# Proteins in a heavier polysome fraction from unstressed Saccharomyces cerevisiae [1-271 of 814]

Translating ribosomes in growing BY4741 yeast were fixed with formaldehyde, and cytoplasmic extracts were separated by sucrose density ultracentrifugation. This fourth fraction from the monosome peak carries mRNAs with many ribosomes each. It was analysed by label-free mass spectrometry.

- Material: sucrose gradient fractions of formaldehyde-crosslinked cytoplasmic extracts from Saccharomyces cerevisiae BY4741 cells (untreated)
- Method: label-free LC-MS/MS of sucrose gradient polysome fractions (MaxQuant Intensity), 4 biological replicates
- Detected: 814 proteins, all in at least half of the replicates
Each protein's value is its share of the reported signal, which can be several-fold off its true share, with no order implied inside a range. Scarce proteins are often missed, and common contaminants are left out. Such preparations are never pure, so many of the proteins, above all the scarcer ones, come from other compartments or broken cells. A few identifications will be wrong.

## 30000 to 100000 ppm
{"gene": "ASC1", "description": "Small ribosomal subunit protein RACK1"}
{"gene": "RPS3", "description": "Small ribosomal subunit protein uS3"}

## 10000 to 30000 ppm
{"gene": "ADE3", "name": "C-1-tetrahydrofolate synthase, cytoplasmic"}
{"gene": "CDC19", "name": "Pyruvate kinase 1"}
{"gene": "ENO2", "name": "Enolase 2"}
{"gene": "PAB1", "name": "Polyadenylate-binding protein, cytoplasmic and nuclear"}
{"gene": "PDC1", "name": "Pyruvate decarboxylase isozyme 1"}
{"gene": "PGK1", "name": "Phosphoglycerate kinase"}
{"gene": "RPL10", "name": "Large ribosomal subunit protein uL16"}
{"gene": "RPL11B/RPL11A", "name": "Large ribosomal subunit protein uL5B"}
{"gene": "RPL12B/RPL12A", "name": "Large ribosomal subunit protein uL11B"}
{"gene": "RPL16B", "name": "Large ribosomal subunit protein uL13B"}
{"gene": "RPL18B/RPL18A", "name": "Large ribosomal subunit protein eL18B"}
{"gene": "RPL20B/RPL20A", "name": "Large ribosomal subunit protein eL20B"}
{"gene": "RPL23B/RPL23A", "name": "Large ribosomal subunit protein uL14B"}
{"gene": "RPL25", "name": "Large ribosomal subunit protein uL23"}
{"gene": "RPL27A/RPL27B", "name": "Large ribosomal subunit protein eL27A"}
{"gene": "RPL2B/RPL2A", "name": "Large ribosomal subunit protein uL2B"}
{"gene": "RPL3", "name": "Large ribosomal subunit protein uL3"}
{"gene": "RPL30", "name": "Large ribosomal subunit protein eL30"}
{"gene": "RPL5", "name": "Large ribosomal subunit protein uL18"}
{"gene": "RPP0", "name": "Large ribosomal subunit protein uL10"}
{"gene": "RPS11B/RPS11A", "name": "Small ribosomal subunit protein uS17B"}
{"gene": "RPS13", "name": "Small ribosomal subunit protein uS15"}
{"gene": "RPS16B/RPS16A", "name": "Small ribosomal subunit protein uS9B"}
{"gene": "RPS17B/RPS17A", "name": "Small ribosomal subunit protein eS17B"}
{"gene": "RPS18B/RPS18A", "name": "Small ribosomal subunit protein uS13B"}
{"gene": "RPS1B", "name": "Small ribosomal subunit protein eS1B"}
{"gene": "RPS20", "name": "Small ribosomal subunit protein uS10"}
{"gene": "RPS24B/RPS24A", "name": "Small ribosomal subunit protein eS24B"}
{"gene": "RPS4B/RPS4A", "name": "Small ribosomal subunit protein eS4B"}
{"gene": "RPS5", "name": "Small ribosomal subunit protein uS7"}
{"gene": "RPS6B/RPS6A", "name": "Small ribosomal subunit protein eS6B"}
{"gene": "RPS8B/RPS8A", "name": "Small ribosomal subunit protein eS8B"}
{"gene": "TEF1", "name": "Elongation factor 1-alpha"}

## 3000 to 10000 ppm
{"symbol": "ADH1", "protein": "Alcohol dehydrogenase 1"}
{"symbol": "CLU1", "protein": "Clustered mitochondria protein 1"}
{"symbol": "EFT1", "protein": "Elongation factor 2"}
{"symbol": "FAS1", "protein": "Fatty acid synthase subunit beta"}
{"symbol": "GPM1", "protein": "Phosphoglycerate mutase 1"}
{"symbol": "OLA1", "protein": "Obg-like ATPase 1"}
{"symbol": "RPL16A", "protein": "Large ribosomal subunit protein uL13A"}
{"symbol": "RPL19B/RPL19A", "protein": "Large ribosomal subunit protein eL19"}
{"symbol": "RPL1B/RPL1A", "protein": "Large ribosomal subunit protein uL1B"}
{"symbol": "RPL22A", "protein": "Large ribosomal subunit protein eL22A"}
{"symbol": "RPL28", "protein": "Large ribosomal subunit protein uL15"}
{"symbol": "RPL32", "protein": "Large ribosomal subunit protein eL32"}
{"symbol": "RPL33A", "protein": "Large ribosomal subunit protein eL33A"}
{"symbol": "RPL35B/RPL35A", "protein": "Large ribosomal subunit protein uL29B"}
{"symbol": "RPL38", "protein": "Large ribosomal subunit protein eL38"}
{"symbol": "RPL43B/RPL43A", "protein": "Large ribosomal subunit protein eL43B"}
{"symbol": "RPS12", "protein": "Small ribosomal subunit protein eS12"}
{"symbol": "RPS15", "protein": "Small ribosomal subunit protein uS19"}
{"symbol": "RPS1A", "protein": "Small ribosomal subunit protein eS1A"}
{"symbol": "RPS2", "protein": "Small ribosomal subunit protein uS5"}
{"symbol": "RPS22B/RPS22A", "protein": "Small ribosomal subunit protein uS8B"}
{"symbol": "RPS23B/RPS23A", "protein": "Small ribosomal subunit protein uS12B"}
{"symbol": "RPS26A/RPS26B", "protein": "Small ribosomal subunit protein eS26A"}
{"symbol": "RPS27B/RPS27A", "protein": "Small ribosomal subunit protein eS27B"}
{"symbol": "RPS31/RPL40B/RPL40A/…", "protein": "Ubiquitin-ribosomal protein eS31 fusion protein"}
{"symbol": "RPS7A", "protein": "Small ribosomal subunit protein eS7A"}
{"symbol": "RPS7B", "protein": "Small ribosomal subunit protein eS7B"}
{"symbol": "SSB1", "protein": "Ribosome-associated molecular chaperone SSB1"}
{"symbol": "SSB2", "protein": "Ribosome-associated molecular chaperone SSB2"}
{"symbol": "SSZ1", "protein": "Ribosome-associated complex subunit SSZ1"}
{"symbol": "STM1", "protein": "Suppressor protein STM1"}
{"symbol": "TDH3", "protein": "Glyceraldehyde-3-phosphate dehydrogenase 3"}
{"symbol": "TPI1", "protein": "Triosephosphate isomerase"}
{"symbol": "YEF3", "protein": "Elongation factor 3A"}

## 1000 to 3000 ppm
{"symbol": "ACC1", "description": "Acetyl-CoA carboxylase"}
{"symbol": "ACT1", "description": "Actin"}
{"symbol": "AHP1", "description": "Peroxiredoxin AHP1"}
{"symbol": "ALD6", "description": "Magnesium-activated aldehyde dehydrogenase, cytosolic"}
{"symbol": "CDC33", "description": "Eukaryotic translation initiation factor 4E"}
{"symbol": "DED1", "description": "ATP-dependent RNA helicase DED1"}
{"symbol": "EGD2", "description": "Nascent polypeptide-associated complex subunit alpha"}
{"symbol": "FAS2", "description": "Fatty acid synthase subunit alpha"}
{"symbol": "FBA1", "description": "Fructose-bisphosphate aldolase"}
{"symbol": "GCD11", "description": "Eukaryotic translation initiation factor 2 subunit gamma"}
{"symbol": "GCN1", "description": "eIF-2-alpha kinase activator GCN1"}
{"symbol": "ILV5", "description": "Ketol-acid reductoisomerase, mitochondrial"}
{"symbol": "IMD3", "description": "Inosine-5'-monophosphate dehydrogenase 3"}
{"symbol": "IMD4", "description": "Inosine-5'-monophosphate dehydrogenase 4"}
{"symbol": "MBF1", "description": "Multiprotein-bridging factor 1"}
{"symbol": "MET6", "description": "5-methyltetrahydropteroyltriglutamate--homocysteine methyltransferase"}
{"symbol": "MIS1", "description": "C-1-tetrahydrofolate synthase, mitochondrial"}
{"symbol": "NAT1", "description": "N-terminal acetyltransferase A complex subunit NAT1"}
{"symbol": "NEW1", "description": "[NU+] prion formation protein 1"}
{"symbol": "PFK1", "description": "ATP-dependent 6-phosphofructokinase subunit alpha"}
{"symbol": "PGI1", "description": "Glucose-6-phosphate isomerase"}
{"symbol": "PRT1", "description": "Eukaryotic translation initiation factor 3 subunit B"}
{"symbol": "RLI1", "description": "Translation initiation factor RLI1"}
{"symbol": "RPG1", "description": "Eukaryotic translation initiation factor 3 subunit A"}
{"symbol": "RPL13B", "description": "Large ribosomal subunit protein eL13B"}
{"symbol": "RPL15A", "description": "Large ribosomal subunit protein eL15A"}
{"symbol": "RPL24A", "description": "Large ribosomal subunit protein eL24A"}
{"symbol": "RPL24B", "description": "Large ribosomal subunit protein eL24B"}
{"symbol": "RPL33B", "description": "Large ribosomal subunit protein eL33B"}
{"symbol": "RPL34A/RPL34B", "description": "Large ribosomal subunit protein eL34A"}
{"symbol": "RPL6A", "description": "Large ribosomal subunit protein eL6A"}
{"symbol": "RPL6B", "description": "Large ribosomal subunit protein eL6B"}
{"symbol": "RPL8B", "description": "Large ribosomal subunit protein eL8B"}
{"symbol": "RPL9A", "description": "Large ribosomal subunit protein uL6A"}
{"symbol": "RPP2A", "description": "Large ribosomal subunit protein P2A"}
{"symbol": "RPP2B", "description": "Large ribosomal subunit protein P2B"}
{"symbol": "RPS25A/RPS25B", "description": "Small ribosomal subunit protein eS25A"}
{"symbol": "RPS28A", "description": "Small ribosomal subunit protein eS28A"}
{"symbol": "RPS30B/RPS30A", "description": "Small ribosomal subunit protein eS30B"}
{"symbol": "RPS9B", "description": "Small ribosomal subunit protein uS4B"}
{"symbol": "SCP160", "description": "Protein SCP160"}
{"symbol": "SHM1", "description": "Serine hydroxymethyltransferase, mitochondrial"}
{"symbol": "SRO9", "description": "RNA-binding protein SRO9"}
{"symbol": "TEF4", "description": "Elongation factor 1-gamma 2"}
{"symbol": "TIF1", "description": "ATP-dependent RNA helicase eIF4A"}
{"symbol": "URA2", "description": "Multifunctional protein URA2"}
{"symbol": "VMA1", "description": "V-type proton ATPase catalytic subunit A"}
{"symbol": "ZUO1", "description": "Zuotin"}

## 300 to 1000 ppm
{"gene": "ADO1", "description": "Adenosine kinase"}
{"gene": "ALA1", "description": "Alanine--tRNA ligase, mitochondrial"}
{"gene": "ARB1", "description": "ABC transporter ATP-binding protein ARB1"}
{"gene": "BFR1", "description": "Nuclear segregation protein BFR1"}
{"gene": "CAP1", "description": "F-actin-capping protein subunit alpha"}
{"gene": "CDC60", "description": "Leucine--tRNA ligase, cytoplasmic"}
{"gene": "COF1", "description": "Cofilin"}
{"gene": "CPR1", "description": "Peptidyl-prolyl cis-trans isomerase"}
{"gene": "CYS3", "description": "Cystathionine gamma-lyase"}
{"gene": "CYS4", "description": "Cystathionine beta-synthase"}
{"gene": "DED81", "description": "Asparagine--tRNA ligase, cytoplasmic"}
{"gene": "DIS3", "description": "Exosome complex exonuclease DIS3"}
{"gene": "DPS1", "description": "Aspartate--tRNA ligase, cytoplasmic"}
{"gene": "EFB1", "description": "Elongation factor 1-beta"}
{"gene": "EGD1", "description": "Nascent polypeptide-associated complex subunit beta-1"}
{"gene": "ENO1", "description": "Enolase 1"}
{"gene": "ETR1", "description": "Enoyl-[acyl-carrier-protein] reductase, mitochondrial"}
{"gene": "FPR1", "description": "FK506-binding protein 1"}
{"gene": "FUN12", "description": "Eukaryotic translation initiation factor 5B"}
{"gene": "GDH1", "description": "NADP-specific glutamate dehydrogenase 1"}
{"gene": "GND1", "description": "6-phosphogluconate dehydrogenase, decarboxylating 1"}
{"gene": "GRS1", "description": "Glycine--tRNA ligase 1, mitochondrial"}
{"gene": "GUA1", "description": "GMP synthase [glutamine-hydrolyzing]"}
{"gene": "GUS1", "description": "Glutamate--tRNA ligase, cytoplasmic"}
{"gene": "HSC82", "description": "ATP-dependent molecular chaperone HSC82"}
{"gene": "HSP60", "description": "Heat shock protein 60, mitochondrial"}
{"gene": "HXK2", "description": "Hexokinase-2"}
{"gene": "HYP2", "description": "Eukaryotic translation initiation factor 5A-1"}
{"gene": "ILS1", "description": "Isoleucine--tRNA ligase, cytoplasmic"}
{"gene": "IPP1", "description": "Inorganic pyrophosphatase"}
{"gene": "KAP123", "description": "Importin subunit beta-4"}
{"gene": "KRS1", "description": "Lysine--tRNA ligase, cytoplasmic"}
{"gene": "NIP1", "description": "Eukaryotic translation initiation factor 3 subunit C"}
{"gene": "PFK2", "description": "ATP-dependent 6-phosphofructokinase subunit beta"}
{"gene": "PMA1/PMA2", "description": "Plasma membrane ATPase 1"}
{"gene": "PSA1", "description": "Mannose-1-phosphate guanyltransferase"}
{"gene": "RBG1", "description": "Ribosome-interacting GTPase 1"}
{"gene": "RPL17A", "description": "Large ribosomal subunit protein uL22A"}
{"gene": "RPL17B", "description": "Large ribosomal subunit protein uL22B"}
{"gene": "RPL26A", "description": "Large ribosomal subunit protein uL24A"}
{"gene": "RPL26B", "description": "Large ribosomal subunit protein uL24B"}
{"gene": "RPL7A", "description": "Large ribosomal subunit protein uL30A"}
{"gene": "RPL7B", "description": "Large ribosomal subunit protein uL30B"}
{"gene": "RPL8A", "description": "Large ribosomal subunit protein eL8A"}
{"gene": "RPL9B", "description": "Large ribosomal subunit protein uL6B"}
{"gene": "RPS0B", "description": "Small ribosomal subunit protein uS2B"}
{"gene": "RPS10A/RPS10B", "description": "Small ribosomal subunit protein eS10A"}
{"gene": "RPS14A", "description": "Small ribosomal subunit protein uS11A"}
{"gene": "RPS21A", "description": "Small ribosomal subunit protein eS21A"}
{"gene": "RPS21B", "description": "Small ribosomal subunit protein eS21B"}
{"gene": "RPS29A", "description": "Small ribosomal subunit protein uS14A"}
{"gene": "SAH1", "description": "Adenosylhomocysteinase"}
{"gene": "SBP1", "description": "Single-stranded nucleic acid-binding protein"}
{"gene": "SEC53", "description": "Phosphomannomutase"}
{"gene": "SES1", "description": "Serine--tRNA ligase, cytoplasmic"}
{"gene": "SHM2", "description": "Serine hydroxymethyltransferase, cytosolic"}
{"gene": "SOD1", "description": "Superoxide dismutase [Cu-Zn]"}
{"gene": "SSA1", "description": "Heat shock protein SSA1"}
{"gene": "SSA2", "description": "Heat shock protein SSA2"}
{"gene": "SSC1", "description": "Import motor subunit, mitochondrial"}
{"gene": "SSD1", "description": "Protein SSD1"}
{"gene": "SSE1", "description": "Heat shock protein homolog SSE1"}
{"gene": "SUI3", "description": "Eukaryotic translation initiation factor 2 subunit beta"}
{"gene": "SUP45", "description": "Eukaryotic peptide chain release factor subunit 1"}
{"gene": "TAL1", "description": "Transaldolase"}
{"gene": "THR4", "description": "Threonine synthase"}
{"gene": "THS1", "description": "Threonine--tRNA ligase, cytoplasmic"}
{"gene": "TIF34", "description": "Eukaryotic translation initiation factor 3 subunit I"}
{"gene": "TIF35", "description": "Eukaryotic translation initiation factor 3 subunit G"}
{"gene": "TIF4631", "description": "Eukaryotic initiation factor 4F subunit p150"}
{"gene": "TKL1", "description": "Transketolase 1"}
{"gene": "TMA19", "description": "Translationally-controlled tumor protein homolog"}
{"gene": "TSA1", "description": "Peroxiredoxin TSA1"}
{"gene": "UBP3", "description": "Ubiquitin carboxyl-terminal hydrolase 3"}
{"gene": "UGP1", "description": "UTP--glucose-1-phosphate uridylyltransferase"}
{"gene": "VAS1", "description": "Valine--tRNA ligase, mitochondrial"}
{"gene": "VMA2", "description": "V-type proton ATPase subunit B"}
{"gene": "VPS1", "description": "Vacuolar protein sorting-associated protein 1"}
{"gene": "XRN1", "description": "5'-3' exoribonuclease 1"}
{"gene": "YGR054W", "description": "Eukaryotic translation initiation factor 2A"}
{"gene": "YHR020W", "description": "Putative proline--tRNA ligase YHR020W"}
{"gene": "YRA1", "description": "RNA annealing protein YRA1"}

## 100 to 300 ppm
{"gene_name": "AAT2", "protein_name": "Aspartate aminotransferase, cytoplasmic"}
{"gene_name": "ACO1", "protein_name": "Aconitate hydratase, mitochondrial"}
{"gene_name": "ADE12", "protein_name": "Adenylosuccinate synthetase"}
{"gene_name": "ADE17", "protein_name": "Bifunctional purine biosynthesis protein ADE17"}
{"gene_name": "ADE57", "protein_name": "Bifunctional purine biosynthetic protein ADE5,7"}
{"gene_name": "ADE6", "protein_name": "Phosphoribosylformylglycinamidine synthase"}
{"gene_name": "ADH6", "protein_name": "NADP-dependent alcohol dehydrogenase 6"}
{"gene_name": "ARD1", "protein_name": "N-terminal acetyltransferase A complex catalytic subunit ARD1"}
{"gene_name": "ARO1", "protein_name": "Pentafunctional AROM polypeptide"}
{"gene_name": "ARO8", "protein_name": "Aromatic/aminoadipate aminotransferase 1"}
{"gene_name": "ATP1", "protein_name": "ATP synthase subunit alpha, mitochondrial"}
{"gene_name": "ATP2", "protein_name": "ATP synthase subunit beta, mitochondrial"}
{"gene_name": "BMH1", "protein_name": "Protein BMH1"}
{"gene_name": "BMH2", "protein_name": "Protein BMH2"}
{"gene_name": "CAM1", "protein_name": "Elongation factor 1-gamma 1"}
{"gene_name": "CCT2", "protein_name": "T-complex protein 1 subunit beta"}
{"gene_name": "CCT7", "protein_name": "T-complex protein 1 subunit eta"}
{"gene_name": "CCT8", "protein_name": "T-complex protein 1 subunit theta"}
{"gene_name": "CDC39", "protein_name": "General negative regulator of transcription subunit 1"}
{"gene_name": "CDC48", "protein_name": "Cell division control protein 48"}
{"gene_name": "CHC1", "protein_name": "Clathrin heavy chain"}
{"gene_name": "COP1", "protein_name": "Coatomer subunit alpha"}
{"gene_name": "CPA2", "protein_name": "Carbamoyl phosphate synthase arginine-specific large chain"}
{"gene_name": "CSI2", "protein_name": "Chitin synthase 3 complex protein CSI2"}
{"gene_name": "DLD3", "protein_name": "D-2-hydroxyglutarate--pyruvate transhydrogenase DLD3"}
{"gene_name": "ERG10", "protein_name": "Acetyl-CoA acetyltransferase"}
{"gene_name": "ERG13", "protein_name": "Hydroxymethylglutaryl-CoA synthase"}
{"gene_name": "FKS1", "protein_name": "1,3-beta-glucan synthase component FKS1"}
{"gene_name": "GLN1", "protein_name": "Glutamine synthetase"}
{"gene_name": "GLN4", "protein_name": "Glutamine--tRNA ligase"}
{"gene_name": "GVP36", "protein_name": "Protein GVP36"}
{"gene_name": "HEK2", "protein_name": "Heterogeneous nuclear rnp K-like protein 2"}
{"gene_name": "HIS4", "protein_name": "Histidine biosynthesis trifunctional protein"}
{"gene_name": "HOM2", "protein_name": "Aspartate-semialdehyde dehydrogenase"}
{"gene_name": "HOM6", "protein_name": "Homoserine dehydrogenase"}
{"gene_name": "HTS1", "protein_name": "Histidine--tRNA ligase, mitochondrial"}
{"gene_name": "IDI1", "protein_name": "Isopentenyl-diphosphate delta-isomerase"}
{"gene_name": "KRE33", "protein_name": "RNA cytidine acetyltransferase"}
{"gene_name": "MAP1", "protein_name": "Methionine aminopeptidase 1"}
{"gene_name": "MAP2", "protein_name": "Methionine aminopeptidase 2"}
{"gene_name": "MES1", "protein_name": "Methionine--tRNA ligase, cytoplasmic"}
{"gene_name": "MMF1", "protein_name": "Protein MMF1, mitochondrial"}
{"gene_name": "NOG1", "protein_name": "Nucleolar GTP-binding protein 1"}
{"gene_name": "PDA1", "protein_name": "Pyruvate dehydrogenase E1 component subunit alpha, mitochondrial"}
{"gene_name": "PDB1", "protein_name": "Pyruvate dehydrogenase E1 component subunit beta, mitochondrial"}
{"gene_name": "PUB1", "protein_name": "Nuclear and cytoplasmic polyadenylated RNA-binding protein PUB1"}
{"gene_name": "RNR4", "protein_name": "Ribonucleoside-diphosphate reductase small chain 2"}
{"gene_name": "RPA135", "protein_name": "DNA-directed RNA polymerase I subunit RPA135"}
{"gene_name": "RPA190", "protein_name": "DNA-directed RNA polymerase I subunit RPA190"}
{"gene_name": "RPL21A", "protein_name": "Large ribosomal subunit protein eL21A"}
{"gene_name": "RPL22B", "protein_name": "Large ribosomal subunit protein eL22B"}
{"gene_name": "RPS29B", "protein_name": "Small ribosomal subunit protein uS14B"}
{"gene_name": "RRB1", "protein_name": "Ribosome assembly protein RRB1"}
{"gene_name": "SAM1", "protein_name": "S-adenosylmethionine synthase 1"}
{"gene_name": "SCL1", "protein_name": "Proteasome subunit alpha type-1"}
{"gene_name": "SEC27", "protein_name": "Coatomer subunit beta'"}
{"gene_name": "SPE3", "protein_name": "Spermidine synthase SPE3"}
{"gene_name": "SUB2", "protein_name": "ATP-dependent RNA helicase SUB2"}
{"gene_name": "SUI2", "protein_name": "Eukaryotic translation initiation factor 2 subunit alpha"}
{"gene_name": "SUP35", "protein_name": "Eukaryotic peptide chain release factor GTP-binding subunit"}
{"gene_name": "TDH2", "protein_name": "Glyceraldehyde-3-phosphate dehydrogenase 2"}
{"gene_name": "TIF3", "protein_name": "Eukaryotic translation initiation factor 4B"}
{"gene_name": "TIF5", "protein_name": "Eukaryotic translation initiation factor 5"}
{"gene_name": "TMA46", "protein_name": "Translation machinery-associated protein 46"}
{"gene_name": "TRP5", "protein_name": "Tryptophan synthase"}
{"gene_name": "TRR1", "protein_name": "Thioredoxin reductase 1"}
{"gene_name": "TSL1", "protein_name": "Trehalose synthase complex regulatory subunit TSL1"}
{"gene_name": "TUB2", "protein_name": "Tubulin beta chain"}
{"gene_name": "TYS1", "protein_name": "Tyrosine--tRNA ligase, cytoplasmic"}
{"gene_name": "UBA1", "protein_name": "Ubiquitin-activating enzyme E1 1"}
{"gene_name": "URA1", "protein_name": "Dihydroorotate dehydrogenase (fumarate)"}
{"gene_name": "YDR341C", "protein_name": "Arginine--tRNA ligase, cytoplasmic"}

Ribosomal proteins of both subunits make up most of the leading rows, together with elongation factors and PAB1. Non-ribosomal proteins such as pyruvate kinase, pyruvate decarboxylase, ADE3 and OLA1 still appear in the top group, indicating co-migration or crosslinking to heavy polysomes.